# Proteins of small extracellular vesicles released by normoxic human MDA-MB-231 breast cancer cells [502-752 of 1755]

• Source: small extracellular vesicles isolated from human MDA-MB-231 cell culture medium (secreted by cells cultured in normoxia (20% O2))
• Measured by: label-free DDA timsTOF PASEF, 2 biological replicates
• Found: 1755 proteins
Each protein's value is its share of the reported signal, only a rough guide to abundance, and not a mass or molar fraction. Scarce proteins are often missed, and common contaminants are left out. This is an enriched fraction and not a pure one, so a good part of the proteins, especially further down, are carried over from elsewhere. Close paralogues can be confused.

| rank | symbol | protein name | share (ppm) | found in | known location |
| --- | --- | --- | --- | --- | --- |
| 502 | EIF2S1 | Eukaryotic translation initiation factor 2 subunit 1 | 180 | 2/2 | cytoplasm and stress granule |
| 503 | ANXA4 | Annexin A4 | 180 | 2/2 | zymogen granule membrane |
| 504 | EIF6 | Eukaryotic translation initiation factor 6 | 180 | 2/2 | cytoplasm and nucleus |
| 505 | TMED10 | Transmembrane emp24 domain-containing protein 10 | 170 | 2/2 | endoplasmic reticulum and Golgi |
| 506 | SLC20A1 | Sodium-dependent phosphate transporter 1 | 170 | 2/2 | cell membrane |
| 507 | PAICS | Bifunctional phosphoribosylaminoimidazole carboxylase/phosphoribosylaminoimidazole succinocarboxamide synthetase | 170 | 2/2 |  |
| 508 | DYNC2H1 | Cytoplasmic dynein 2 heavy chain 1 | 170 | 1/2 | cytoplasm and cytoskeleton |
| 509 | PSMC6 | 26S proteasome regulatory subunit 10B | 170 | 2/2 | cytoplasm and nucleus |
| 510 | RAB34 | Ras-related protein Rab-34 | 170 | 2/2 | cytoplasm and Golgi |
| 511 | ALDH16A1 | Aldehyde dehydrogenase family 16 member A1 | 170 | 2/2 |  |
| 512 | NCSTN | Nicastrin | 170 | 2/2 | membrane and cytoplasmic vesicle membrane |
| 513 | NAP1L1 | Nucleosome assembly protein 1-like 1 | 170 | 2/2 | nucleus and melanosome |
| 514 | ENG | Endoglin | 170 | 2/2 | cell membrane |
| 515 | SLC12A2 | Solute carrier family 12 member 2 | 170 | 2/2 | basolateral cell membrane |
| 516 | HYOU1 | Hypoxia up-regulated protein 1 | 170 | 2/2 | endoplasmic reticulum |
| 517 | PRDX2 | Peroxiredoxin-2 | 170 | 2/2 | cytoplasm |
| 518 | RAB18 | Ras-related protein Rab-18 | 170 | 2/2 | endoplasmic reticulum and Golgi |
| 519 | CHMP1B | Charged multivesicular body protein 1b | 170 | 2/2 | cytoplasm and cytosol |
| 520 | CD2AP | CD2-associated protein | 170 | 2/2 | cytoplasm and cytoskeleton |
| 521 | NAMPT | Nicotinamide phosphoribosyltransferase | 170 | 2/2 | nucleus and cytoplasm |
| 522 | GSS | Glutathione synthetase | 170 | 2/2 |  |
| 523 | LSR | Lipolysis-stimulated lipoprotein receptor | 160 | 2/2 | cell membrane and cell junction |
| 524 | C1QTNF3 | Complement C1q tumor necrosis factor-related protein 3 | 160 | 2/2 | secreted |
| 525 | VARS1 | Valine--tRNA ligase | 160 | 2/2 |  |
| 526 | ANTXR2 | Anthrax toxin receptor 2 | 160 | 2/2 | cell membrane and endoplasmic reticulum |
| 527 | NAP1L4 | Nucleosome assembly protein 1-like 4 | 160 | 2/2 | nucleus and cytoplasm |
| 528 | ARL8B | ADP-ribosylation factor-like protein 8B | 160 | 2/2 | late endosome membrane and lysosome |
| 529 | DNAJC7 | DnaJ homolog subfamily C member 7 | 160 | 2/2 | cytoplasm and nucleus |
| 530 | VPS37C | Vacuolar protein sorting-associated protein 37C | 160 | 2/2 | late endosome membrane |
| 531 | INS/INS-IGF2 | Insulin | 160 | 1/2 | secreted |
| 532 | SNRNP70 | U1 small nuclear ribonucleoprotein 70 kDa | 160 | 2/2 | nucleus and nucleoplasm |
| 533 | TOP1 | DNA topoisomerase 1 | 160 | 2/2 | nucleus and nucleolus |
| 534 | ADGRG1 | Adhesion G-protein coupled receptor G1 | 160 | 2/2 | cell membrane and secreted |
| 535 | LYN | Tyrosine-protein kinase Lyn | 160 | 2/2 | cell membrane and nucleus |
| 536 | ERP29 | Endoplasmic reticulum resident protein 29 | 160 | 2/2 | endoplasmic reticulum and melanosome |
| 537 | CDC37 | Hsp90 co-chaperone Cdc37 | 160 | 2/2 | cytoplasm |
| 538 | LARS1 | Leucine--tRNA ligase, cytoplasmic | 160 | 2/2 | cytoplasm |
| 539 | DDX21 | Nucleolar RNA helicase 2 | 160 | 2/2 | nucleus and nucleolus |
| 540 | PFAS | Phosphoribosylformylglycinamidine synthase | 150 | 2/2 | cytoplasm |
| 541 | GLIPR2 | Golgi-associated plant pathogenesis-related protein 1 | 150 | 2/2 | Golgi |
| 542 | FZD2 | Frizzled-2 | 150 | 2/2 | membrane and cell membrane |
| 543 | TMSB10 | Thymosin beta-10 | 150 | 2/2 | cytoplasm and cytoskeleton |
| 544 | SVIP | Small VCP/p97-interacting protein | 150 | 2/2 | membrane and smooth endoplasmic reticulum membrane |
| 545 | M6PR | Cation-dependent mannose-6-phosphate receptor | 150 | 2/2 | lysosome |
| 546 | RPS5 | Small ribosomal subunit protein uS7 | 150 | 2/2 | cytoplasm and nucleus |
| 547 | SPTLC1 | Serine palmitoyltransferase 1 | 150 | 2/2 | endoplasmic reticulum |
| 548 | AP2M1 | AP-2 complex subunit mu | 150 | 2/2 | cell membrane and membrane |
| 549 | SARS1 | Serine--tRNA ligase, cytoplasmic | 150 | 2/2 | cytoplasm and nucleus |
| 550 | ACTR3 | Actin-related protein 3 | 150 | 2/2 | cytoplasm and cytoskeleton |
| 551 | SLC38A2 | Sodium-coupled neutral amino acid symporter 2 | 150 | 2/2 | cell membrane |
| 552 | NUDC | Nuclear migration protein nudC | 150 | 2/2 | cytoplasm and cytoskeleton |
| 553 | CALU | Calumenin | 150 | 2/2 | endoplasmic reticulum and Golgi |
| 554 | VTA1 | Vacuolar protein sorting-associated protein VTA1 homolog | 150 | 2/2 | cytoplasm and endosome membrane |
| 555 | SNRPD3 | Small nuclear ribonucleoprotein Sm D3 | 150 | 2/2 | cytoplasm and cytosol |
| 556 | CYBRD1 | Plasma membrane ascorbate-dependent reductase CYBRD1 | 150 | 2/2 | cell membrane and apical cell membrane |
| 557 | PTPRF/PTPRD/PTPRS | Receptor-type tyrosine-protein phosphatase F | 150 | 2/2 | membrane |
| 558 | SRSF7 | Serine/arginine-rich splicing factor 7 | 150 | 2/2 | nucleus and cytoplasm |
| 559 | TKT | Transketolase | 150 | 2/2 |  |
| 560 | SRSF2 | Serine/arginine-rich splicing factor 2 | 150 | 2/2 | nucleus and nucleoplasm |
| 561 | SLC2A3/SLC2A14 | Solute carrier family 2, facilitated glucose transporter member 3 | 150 | 2/2 | cell membrane and perikaryon |
| 562 | FERMT2 | Fermitin family homolog 2 | 140 | 2/2 | cytoplasm and cell cortex |
| 563 | UBR4 | E3 ubiquitin-protein ligase UBR4 | 140 | 2/2 | cytoplasm and cytoskeleton |
| 564 | ICAM1 | Intercellular adhesion molecule 1 | 140 | 2/2 | membrane |
| 565 | PPIB | Peptidyl-prolyl cis-trans isomerase B | 140 | 2/2 | virion and endoplasmic reticulum |
| 566 | HSP90AB2P | Putative heat shock protein HSP 90-beta 2 | 140 | 2/2 | cytoplasm |
| 567 | PACSIN3 | Protein kinase C and casein kinase substrate in neurons protein 3 | 140 | 2/2 | cytoplasm and cell membrane |
| 568 | GGT1/GGT3P/GGT2P | Glutathione hydrolase 1 proenzyme | 140 | 2/2 | cell membrane |
| 569 | HGS | Hepatocyte growth factor-regulated tyrosine kinase substrate | 140 | 2/2 | cytoplasm and early endosome membrane |
| 570 | EIF3D | Eukaryotic translation initiation factor 3 subunit D | 140 | 2/2 | cytoplasm |
| 571 | YES1 | Tyrosine-protein kinase Yes | 140 | 2/2 | cell membrane and cytoplasm |
| 572 | HNRNPK | Heterogeneous nuclear ribonucleoprotein K | 140 | 2/2 | cytoplasm and nucleus |
| 573 | EEF1B2 | Elongation factor 1-beta | 140 | 2/2 |  |
| 574 | PSMD11 | 26S proteasome non-ATPase regulatory subunit 11 | 140 | 2/2 | nucleus and cytoplasm |
| 575 | VCL | Vinculin | 140 | 2/2 | cell membrane and cell junction |
| 576 | RTN4 | Reticulon-4 | 140 | 2/2 | endoplasmic reticulum and cell membrane |
| 577 | EIF3L | Eukaryotic translation initiation factor 3 subunit L | 140 | 2/2 | cytoplasm |
| 578 | CEMIP2 | Cell surface hyaluronidase CEMIP2 | 140 | 2/2 | cell membrane |
| 579 | PSMC4 | 26S proteasome regulatory subunit 6B | 140 | 2/2 | cytoplasm and nucleus |
| 580 | PHB2 | Prohibitin-2 | 140 | 1/2 | mitochondrion and cytoplasm |
| 581 | RCN1 | Reticulocalbin-1 | 130 | 2/2 | endoplasmic reticulum |
| 582 | PCNA | Proliferating cell nuclear antigen | 130 | 2/2 | nucleus |
| 583 | QSOX1 | Sulfhydryl oxidase 1 | 130 | 2/2 | Golgi and secreted |
| 584 | PYGB | Glycogen phosphorylase, brain form | 130 | 2/2 |  |
| 585 | EPB41L2 | Band 4.1-like protein 2 | 130 | 2/2 | cytoplasm and cytoskeleton |
| 586 | BLMH | Bleomycin hydrolase | 130 | 2/2 | cytoplasm and cytoplasmic granule |
| 587 | LRRC8A | Volume-regulated anion channel subunit LRRC8A | 130 | 2/2 | cell membrane and lysosome |
| 588 | UBTD1 | Ubiquitin domain-containing protein 1 | 130 | 2/2 |  |
| 589 | PHB1 | Prohibitin 1 | 130 | 2/2 | mitochondrion and nucleus |
| 590 | SLC6A6 | Sodium- and chloride-dependent taurine transporter | 130 | 2/2 | cell membrane |
| 591 | RP2 | Protein XRP2 | 130 | 2/2 | cell membrane and cell projection |
| 592 | FERMT3 | Fermitin family homolog 3 | 130 | 2/2 | cell projection and podosome |
| 593 | ESAM | Endothelial cell-selective adhesion molecule | 130 | 2/2 | cell junction and adherens junction |
| 594 | PROCR | Endothelial protein C receptor | 130 | 2/2 | membrane |
| 595 | SEPTIN2 | Septin-2 | 130 | 2/2 | cytoplasm and cytoskeleton |
| 596 | GLIPR1 | Glioma pathogenesis-related protein 1 | 130 | 2/2 | membrane |
| 597 | TLN1 | Talin-1 | 130 | 2/2 | cell projection and ruffle membrane |
| 598 | STEAP3 | Metalloreductase STEAP3 | 130 | 2/2 | endosome membrane |
| 599 | RHOF | Rho-related GTP-binding protein RhoF | 130 | 2/2 | cell membrane and cytoplasm |
| 600 | PLXNB2 | Plexin-B2 | 130 | 2/2 | cell membrane |
| 601 | SRSF6 | Serine/arginine-rich splicing factor 6 | 130 | 2/2 | nucleus |
| 602 | RPS21 | Small ribosomal subunit protein eS21 | 130 | 2/2 | cytoplasm and cytosol |
| 603 | SH3BGRL3 | SH3 domain-binding glutamic acid-rich-like protein 3 | 130 | 2/2 | cytoplasm and cytosol |
| 604 | TMEM59 | Transmembrane protein 59 | 120 | 2/2 | late endosome membrane and lysosome |
| 605 | MAT2A | S-adenosylmethionine synthase isoform type-2 | 120 | 2/2 |  |
| 606 | PSMD6 | 26S proteasome non-ATPase regulatory subunit 6 | 120 | 2/2 |  |
| 607 | ATP5F1B | ATP synthase F(1) complex subunit beta, mitochondrial | 120 | 2/2 | mitochondrion |
| 608 | EIF5A/EIF5A2/EIF5AL1 | Eukaryotic translation initiation factor 5A-1 | 120 | 2/2 | cytoplasm and nucleus |
| 609 | SNRPD1 | Small nuclear ribonucleoprotein Sm D1 | 120 | 2/2 | cytoplasm and cytosol |
| 610 | THBD | Thrombomodulin | 120 | 2/2 | membrane |
| 611 | CLDND1 | Claudin domain-containing protein 1 | 120 | 2/2 | cell junction and tight junction |
| 612 | PVR | Poliovirus receptor | 120 | 2/2 | cell membrane and secreted |
| 613 | LIN7C | Protein lin-7 homolog C | 120 | 2/2 | cell membrane and basolateral cell membrane |
| 614 | COMP | Cartilage oligomeric matrix protein | 120 | 2/2 | secreted and extracellular space |
| 615 | LRRC59 | Leucine-rich repeat-containing protein 59 | 120 | 2/2 | microsome membrane and endoplasmic reticulum |
| 616 | MUC5AC | Mucin-5AC | 120 | 2/2 | secreted |
| 617 | LAMTOR1 | Ragulator complex protein LAMTOR1 | 120 | 2/2 | lysosome and late endosome membrane |
| 618 | RNASEH2B | Ribonuclease H2 subunit B | 120 | 1/2 | nucleus |
| 619 | APEH | Acylamino-acid-releasing enzyme | 120 | 2/2 | cytoplasm |
| 620 | PPP1CA | Serine/threonine-protein phosphatase PP1-alpha catalytic subunit | 120 | 2/2 | cytoplasm and nucleus |
| 621 | PSMB8 | Proteasome subunit beta type-8 | 120 | 2/2 | cytoplasm and nucleus |
| 622 | KIF4A/KIF4B | Chromosome-associated kinesin KIF4A | 120 | 2/2 | nucleus and cytoplasm |
| 623 | VPS4B | Vacuolar protein sorting-associated protein 4B | 120 | 2/2 | late endosome membrane |
| 624 | ITM2C | Integral membrane protein 2C | 120 | 2/2 | lysosome and cell membrane |
| 625 | RPN1 | Dolichyl-diphosphooligosaccharide--protein glycosyltransferase subunit 1 | 120 | 2/2 | endoplasmic reticulum and melanosome |
| 626 | DLD | Dihydrolipoyl dehydrogenase, mitochondrial | 110 | 2/2 | mitochondrion and nucleus |
| 627 | HRAS | GTPase HRas | 110 | 2/2 | cell membrane and Golgi |
| 628 | EFNB1 | Ephrin-B1 | 110 | 2/2 | cell membrane and membrane raft |
| 629 | VASP | Vasodilator-stimulated phosphoprotein | 110 | 2/2 | cytoplasm and cytoskeleton |
| 630 | SLC44A1 | Choline transporter-like protein 1 | 110 | 2/2 | cell membrane and mitochondrion |
| 631 | PSMD13 | 26S proteasome non-ATPase regulatory subunit 13 | 110 | 2/2 |  |
| 632 | ESD | S-formylglutathione hydrolase | 110 | 2/2 | cytoplasm and cytoplasmic vesicle |
| 633 | DAG1 | Dystroglycan 1 | 110 | 2/2 | secreted and extracellular space |
| 634 | ILF2 | Interleukin enhancer-binding factor 2 | 110 | 2/2 | nucleus and nucleolus |
| 635 | DMBT1 | Scavenger receptor cysteine-rich domain-containing protein DMBT1 | 110 | 2/2 | secreted |
| 636 | UBE2V1 | Ubiquitin-conjugating enzyme E2 variant 1 | 110 | 2/2 | nucleus |
| 637 | IARS1 | Isoleucine--tRNA ligase, cytoplasmic | 110 | 2/2 | cytoplasm and cytosol |
| 638 | MYL12A/MYL12B | Myosin regulatory light chain 12A | 110 | 2/2 |  |
| 639 | CRIM1 | Cysteine-rich motor neuron 1 protein | 110 | 2/2 | secreted and cell membrane |
| 640 | SND1 | Staphylococcal nuclease domain-containing protein 1 | 110 | 2/2 | cytoplasm and nucleus |
| 641 | RAB13 | Ras-related protein Rab-13 | 110 | 2/2 | cell membrane and cytoplasmic vesicle membrane |
| 642 | TAGLN2 | Transgelin-2 | 110 | 2/2 |  |
| 643 | PSMD7 | 26S proteasome non-ATPase regulatory subunit 7 | 110 | 2/2 |  |
| 644 | TSPAN9 | Tetraspanin-9 | 110 | 2/2 | membrane |
| 645 | RNH1 | Ribonuclease inhibitor | 110 | 2/2 | cytoplasm and nucleus |
| 646 | DNAJC5 | DnaJ homolog subfamily C member 5 | 110 | 2/2 | cytoplasm and cytosol |
| 647 | RPS19 | Small ribosomal subunit protein eS19 | 110 | 2/2 | cytoplasm and nucleus |
| 648 | SEPTIN7 | Septin-7 | 110 | 2/2 | cytoplasm and chromosome |
| 649 | SH3GL1 | Endophilin-A2 | 110 | 2/2 | cytoplasm and early endosome membrane |
| 650 | RARS1 | Arginine--tRNA ligase, cytoplasmic | 110 | 2/2 | cytoplasm and cytosol |
| 651 | APMAP | Adipocyte plasma membrane-associated protein | 110 | 2/2 | membrane |
| 652 | PLAU | Urokinase-type plasminogen activator | 110 | 2/2 | secreted |
| 653 | ZDHHC20 | Palmitoyltransferase ZDHHC20 | 110 | 2/2 | Golgi and cell membrane |
| 654 | CIT | Citron Rho-interacting kinase | 110 | 2/2 | cytoplasm |
| 655 | TOM1L1 | TOM1-like protein 1 | 110 | 2/2 | Golgi and endosome membrane |
| 656 | LTA4H | Leukotriene A-4 hydrolase | 110 | 2/2 | cytoplasm |
| 657 | PCBP2/PCBP3 | Poly(rC)-binding protein 2 | 110 | 2/2 | nucleus and cytoplasm |
| 658 | RPS17 | Small ribosomal subunit protein eS17 | 100 | 2/2 | cytoplasm and nucleus |
| 659 | TMEM106B | Transmembrane protein 106B | 100 | 2/2 | late endosome membrane and lysosome |
| 660 | ACACA | Acetyl-CoA carboxylase 1 | 100 | 2/2 | cytoplasm and cytosol |
| 661 | SPINT2 | Kunitz-type protease inhibitor 2 | 100 | 2/2 | cell membrane and cytoplasm |
| 662 | P3H1 | Prolyl 3-hydroxylase 1 | 100 | 2/2 | endoplasmic reticulum and secreted |
| 663 | NACA | Nascent polypeptide-associated complex subunit alpha | 100 | 2/2 | cytoplasm and nucleus |
| 664 | CROCC | Rootletin | 100 | 2/2 | cytoplasm and cytoskeleton |
| 665 | ACSL3 | Fatty acid CoA ligase Acsl3 | 100 | 2/2 | mitochondrion and peroxisome |
| 666 | NPEPPS | Puromycin-sensitive aminopeptidase | 100 | 2/2 | cytoplasm and cytosol |
| 667 | TXNRD1 | Thioredoxin reductase 1, cytoplasmic | 100 | 2/2 | cytoplasm and nucleus |
| 668 | RAB8A | Ras-related protein Rab-8A | 100 | 2/2 | cell membrane and Golgi |
| 669 | SCRIB | Protein scribble homolog | 100 | 2/2 | cell membrane and cell junction |
| 670 | TNFRSF10A | Tumor necrosis factor receptor superfamily member 10A | 100 | 2/2 | cell membrane and membrane raft |
| 671 | TACSTD2 | Tumor-associated calcium signal transducer 2 | 100 | 2/2 | membrane |
| 672 | CSRP1 | Cysteine and glycine-rich protein 1 | 100 | 2/2 | nucleus |
| 673 | RNF149 | E3 ubiquitin-protein ligase RNF149 | 100 | 2/2 | membrane |
| 674 | SLC7A11 | Cystine/glutamate transporter | 100 | 2/2 | cell membrane and cell projection |
| 675 | ACAT1 | Acetyl-CoA acetyltransferase, mitochondrial | 100 | 2/2 | mitochondrion |
| 676 | COTL1 | Coactosin-like protein | 99 | 2/2 | cytoplasm and cytoskeleton |
| 677 | CCBE1 | Collagen and calcium-binding EGF domain-containing protein 1 | 99 | 2/2 | secreted |
| 678 | CHMP1A | Charged multivesicular body protein 1a | 99 | 2/2 | cytoplasm and endosome membrane |
| 679 | CCRL2 | C-C chemokine receptor-like 2 | 99 | 2/2 | cell membrane |
| 680 | CD276 | CD276 antigen | 99 | 2/2 | membrane |
| 681 | SLC35B2 | Adenosine 3'-phospho 5'-phosphosulfate transporter 1 | 98 | 2/2 | Golgi |
| 682 | PLOD3 | Multifunctional procollagen lysine hydroxylase and glycosyltransferase LH3 | 97 | 2/2 | rough endoplasmic reticulum and endoplasmic reticulum |
| 683 | GNB4 | Guanine nucleotide-binding protein subunit beta-4 | 97 | 2/2 |  |
| 684 | STRAP | Serine-threonine kinase receptor-associated protein | 97 | 2/2 | cytoplasm and nucleus |
| 685 | CSE1L | Exportin-2 | 96 | 2/2 | cytoplasm and nucleus |
| 686 | DDX5 | Probable ATP-dependent RNA helicase DDX5 | 96 | 2/2 | nucleus and nucleolus |
| 687 | TUBA4A | Tubulin alpha-4A chain | 95 | 2/2 | cytoplasm and cytoskeleton |
| 688 | DDB1 | DNA damage-binding protein 1 | 95 | 2/2 | cytoplasm and nucleus |
| 689 | PSMD1 | 26S proteasome non-ATPase regulatory subunit 1 | 95 | 2/2 |  |
| 690 | TMX1 | Thioredoxin-related transmembrane protein 1 | 95 | 2/2 | endoplasmic reticulum and mitochondrion |
| 691 | ORAI1 | Calcium release-activated calcium channel protein 1 | 95 | 2/2 | cell membrane and basolateral cell membrane |
| 692 | KRT18 | Keratin, type I cytoskeletal 18 | 94 | 2/2 | nucleus and cytoplasm |
| 693 | LMAN2 | Vesicular integral-membrane protein VIP36 | 94 | 2/2 | endoplasmic reticulum and Golgi |
| 694 | CD320 | CD320 antigen | 94 | 2/2 | cell membrane |
| 695 | GLO1 | Lactoylglutathione lyase | 94 | 2/2 |  |
| 696 | FLVCR1 | Choline/ethanolamine transporter FLVCR1 | 94 | 2/2 | cell membrane and mitochondrion |
| 697 | SLC5A6 | Sodium-dependent multivitamin transporter | 93 | 2/2 | cell membrane and apical cell membrane |
| 698 | GFPT1 | Glutamine--fructose-6-phosphate aminotransferase [isomerizing] 1 | 93 | 2/2 |  |
| 699 | LRP10 | Low-density lipoprotein receptor-related protein 10 | 92 | 2/2 | membrane and coated pit |
| 700 | COL18A1 | Collagen alpha-1(XVIII) chain | 92 | 2/2 | secreted and extracellular space |
| 701 | LAMP2 | Lysosome-associated membrane glycoprotein 2 | 92 | 2/2 | lysosome and endosome membrane |
| 702 | PHLDA1 | Pleckstrin homology-like domain family A member 1 | 92 | 2/2 | cytoplasm and cytoplasmic vesicle |
| 703 | NARS1 | Asparagine--tRNA ligase, cytoplasmic | 91 | 2/2 | cytoplasm |
| 704 | PDIA6 | Protein disulfide-isomerase A6 | 91 | 2/2 | endoplasmic reticulum and cell membrane |
| 705 | SCAMP2 | Secretory carrier-associated membrane protein 2 | 91 | 2/2 | Golgi and recycling endosome membrane |
| 706 | CYSTM1 | Cysteine-rich and transmembrane domain-containing protein 1 | 90 | 2/2 | membrane |
| 707 | PSMD12 | 26S proteasome non-ATPase regulatory subunit 12 | 90 | 2/2 |  |
| 708 | SNX3 | Sorting nexin-3 | 89 | 2/2 | early endosome and cytoplasmic vesicle |
| 709 | ACTR2 | Actin-related protein 2 | 89 | 2/2 | cytoplasm and cytoskeleton |
| 710 | RHEB | GTP-binding protein Rheb | 89 | 2/2 | endomembrane system and lysosome |
| 711 | ABI1 | Abl interactor 1 | 88 | 2/2 | cytoplasm and nucleus |
| 712 | FABP5 | Fatty acid-binding protein 5 | 88 | 2/2 | cytoplasm and nucleus |
| 713 | HAPLN3 | Hyaluronan and proteoglycan link protein 3 | 88 | 2/2 | secreted and extracellular space |
| 714 | ANLN | Anillin | 88 | 2/2 | nucleus and cytoplasm |
| 715 | SEPTIN9 | Septin-9 | 87 | 2/2 | cytoplasm and cytoskeleton |
| 716 | LAP3 | Cytosol aminopeptidase | 87 | 2/2 | cytoplasm |
| 717 | CD82 | CD82 antigen | 87 | 1/2 | cell membrane and cytoplasmic vesicle |
| 718 | LGALS3 | Galectin-3 | 86 | 2/2 | cytoplasm and nucleus |
| 719 | NDRG3 | Protein NDRG3 | 86 | 2/2 |  |
| 720 | GARS1 | Glycine--tRNA ligase | 85 | 2/2 | cytoplasm and cell projection |
| 721 | AKR1B1 | Aldo-keto reductase family 1 member B1 | 85 | 2/2 | cytoplasm |
| 722 | TUBB3 | Tubulin beta-3 chain | 85 | 2/2 | cytoplasm and cytoskeleton |
| 723 | IDH1 | Isocitrate dehydrogenase [NADP] cytoplasmic | 84 | 2/2 | cytoplasm and cytosol |
| 724 | AP2A1 | AP-2 complex subunit alpha-1 | 84 | 2/2 | cell membrane and membrane |
| 725 | PSENEN | Gamma-secretase subunit PEN-2 | 84 | 2/2 | endoplasmic reticulum and Golgi |
| 726 | SLC30A1 | Proton-coupled zinc antiporter SLC30A1 | 84 | 2/2 | cell membrane and basolateral cell membrane |
| 727 | CSNK2A1/CSNK2A3 | Casein kinase II subunit alpha | 83 | 2/2 | nucleus |
| 728 | HNRNPM | Heterogeneous nuclear ribonucleoprotein M | 83 | 2/2 | nucleus and nucleolus |
| 729 | SPTAN1 | Spectrin alpha chain, non-erythrocytic 1 | 83 | 2/2 | cytoplasm and cytoskeleton |
| 730 | ECE1 | Endothelin-converting enzyme 1 | 83 | 1/2 | cell membrane |
| 731 | TXNDC17 | Thioredoxin domain-containing protein 17 | 83 | 2/2 | cytoplasm |
| 732 | ABCC1 | Multidrug resistance-associated protein 1 | 82 | 2/2 | cell membrane and basolateral cell membrane |
| 733 | S100A11 | Protein S100-A11 | 82 | 2/2 | cytoplasm and nucleus |
| 734 | FBL | rRNA 2'-O-methyltransferase fibrillarin | 82 | 2/2 | nucleus and nucleolus |
| 735 | STK24/STK26 | Serine/threonine-protein kinase 24 | 82 | 2/2 | cytoplasm and nucleus |
| 736 | BAG2 | BAG family molecular chaperone regulator 2 | 82 | 2/2 |  |
| 737 | SNRPB/SNRPN | Small nuclear ribonucleoprotein-associated proteins B and B' | 82 | 2/2 | cytoplasm and cytosol |
| 738 | ATP6V1B2 | V-type proton ATPase subunit B, brain isoform | 81 | 2/2 | apical cell membrane and melanosome |
| 739 | KHSRP | Far upstream element-binding protein 2 | 81 | 2/2 | nucleus and cytoplasm |
| 740 | IFITM3/IFITM1/IFITM2 | Interferon-induced transmembrane protein 3 | 81 | 1/2 | cell membrane and late endosome membrane |
| 741 | TENM3 | Teneurin-3 | 81 | 2/2 | cell membrane and cell projection |
| 742 | DPP3 | Dipeptidyl peptidase 3 | 80 | 2/2 | cytoplasm and cytosol |
| 743 | RPS28 | Small ribosomal subunit protein eS28 | 80 | 2/2 | cytoplasm and cytosol |
| 744 | ADSL | Adenylosuccinate lyase | 80 | 2/2 |  |
| 745 | CHMP6 | Charged multivesicular body protein 6 | 80 | 2/2 | endomembrane system and endosome membrane |
| 746 | HPCAL1/HPCA/NCALD | Hippocalcin-like protein 1 | 80 | 2/2 | membrane |
| 747 | VAMP3/VAMP2 | Vesicle-associated membrane protein 3 | 79 | 2/2 | early endosome membrane and recycling endosome membrane |
| 748 | ERH | Enhancer of rudimentary homolog | 79 | 1/2 | nucleus |
| 749 | TMBIM1 | Protein lifeguard 3 | 79 | 2/2 | membrane and lysosome |
| 750 | PPP1CB | Serine/threonine-protein phosphatase PP1-beta catalytic subunit | 79 | 2/2 | cytoplasm and nucleus |
| 751 | SFPQ | Splicing factor, proline- and glutamine-rich | 79 | 2/2 | nucleus and cytoplasm |
| 752 | DTYMK | Thymidylate kinase | 78 | 2/2 |  |